## nupC Nucleoside permease NupC in Escherichia coli [P0AFF2]

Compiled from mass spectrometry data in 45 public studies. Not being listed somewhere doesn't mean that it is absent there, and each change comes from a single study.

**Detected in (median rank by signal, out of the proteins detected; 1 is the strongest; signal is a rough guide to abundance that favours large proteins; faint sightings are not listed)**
- biofilm [rank 760 of 2400 (1 study)]
- cultured cells [rank 800 of 1900 (35 studies, middle half 670 to 1000)]
- cultured cells (Escherichia coli with Piromyces finnis) [rank 750 of 1600 (1 study)]
- cultured cells (Escherichia coli with Escherichia phage hildybeyeler) [rank 1300 of 2400 (1 study)]
- cultured cells (Escherichia coli with Escherichia virus T7) [rank 1600 of 2700 (1 study)]

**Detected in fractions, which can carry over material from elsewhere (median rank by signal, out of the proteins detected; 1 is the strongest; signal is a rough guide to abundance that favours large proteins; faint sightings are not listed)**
- cultured cells, protein aggregates [rank 120 of 2400 (1 study)]
- cultured cells, membrane vesicles, gradient fraction 4 [rank 140 of 2000 (1 study)]
- cultured cells, membrane vesicles, gradient fraction 3 [rank 130 of 1600 (1 study)]
- cultured cells, membrane vesicles, gradient fraction 5 [rank 180 of 2000 (1 study)]
- cultured cells, outer membrane [rank 84 of 400 (1 study)]
- cultured cells, membrane vesicles, gradient fraction 2 [rank 120 of 760 (1 study)]
- cultured cells, membrane vesicles, gradient fraction 6 [rank 220 of 2000 (1 study)]
- cultured cells, membranes [rank 220 of 1600 (2 studies, 160 to 270)]
- cultured cells, membrane vesicles, gradient fraction 7 [rank 290 of 2000 (1 study)]
- cultured cells, membrane vesicles, gradient fraction 11 [rank 350 of 1900 (1 study)]
- cultured cells, membrane vesicles, gradient fraction 8 [rank 430 of 2000 (1 study)]
- cultured cells, insoluble fraction [rank 480 of 1900 (1 study)]

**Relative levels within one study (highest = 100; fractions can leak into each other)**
- fractions of cultured cells: membrane vesicles, gradient fraction 4 100, membrane vesicles, gradient fraction 3 96, membrane vesicles, gradient fraction 5 76, membrane vesicles, gradient fraction 2 66, down to membrane vesicles 30
- fractions of cultured cells: Tris/SDS-soluble fraction 100, Tris/Triton X-100-soluble fraction 27

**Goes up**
- Escherichia coli W3110 Δrha cells carrying a rhamnose-inducible expression vector, grown in LB | periplasmic hGH production (DsbA signal peptide) vs empty vector | quantified only in DsbA-hGH (n=3)
- Escherichia coli W3110 Δrha cells carrying a rhamnose-inducible expression vector, grown in LB | periplasmic hGH production (Hbp signal peptide) vs empty vector | quantified only in Hbp-hGH (n=3)
- Escherichia coli K-12 MG1655 cultures | lon E240K suppressor vs rnpA49 parent, both at 30 C | 2-fold (n=2)
- Escherichia coli K-12 MG1655 cultures | 5x rnpA49 amplification vs rnpA49 parent, both at 30 C | 1.5-fold (n=2)

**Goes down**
- uropathogenic Escherichia coli CFT073 cells grown in MOPS glucose minimal medium | fur ryhB double deletion vs wild type, anaerobic growth | 2.8-fold (n=3)
- Escherichia coli K-12 MG1655 cultures | 5x rnpA49 amplification vs rnpA49 parent, both at 40 C | 1.8-fold (n=2)
- Escherichia coli BW25113 cells grown in Mueller Hinton broth, exponential phase | tolC ybjP double deletion vs wild type, exponential phase | 1.6-fold (n=3)

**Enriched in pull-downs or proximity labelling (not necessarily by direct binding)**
- anti-FLAG pull-downs of peptidisc-reconstituted membrane proteome from Escherichia coli K-12 cells | PpiD-SPA pull-down vs control pull-down | 4.5-fold (n=6)

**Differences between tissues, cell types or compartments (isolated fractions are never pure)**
- Escherichia coli K-12 MG1655 cells grown in LB to early stationary phase | Tris/Triton X-100-soluble fraction vs Tris-soluble fraction | quantified only in Triton-soluble (n=3)
- Escherichia coli K-12 MG1655 cells grown in LB to early stationary phase | Tris/SDS-soluble fraction vs Tris-soluble fraction | quantified only in SDS-soluble (n=3)